# Triticum aestivum LOC123061845 – Uncharacterized protein

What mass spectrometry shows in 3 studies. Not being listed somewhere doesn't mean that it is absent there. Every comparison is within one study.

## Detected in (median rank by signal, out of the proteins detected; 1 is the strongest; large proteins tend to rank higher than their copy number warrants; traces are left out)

- root; no. 110 of 6100 (1 study)
- leaf; no. 97 of 4100 (1 study)
- wheat flour; no. 95 of 1900 (1 study)
- sourdough (microbial community with Triticum aestivum); no. 180 of 2500 (1 study)
- sourdough bread (microbial community with Triticum aestivum); no. 160 of 1800 (1 study)
- yeast bread (Triticum aestivum with Saccharomyces cerevisiae); no. 170 of 1400 (1 study)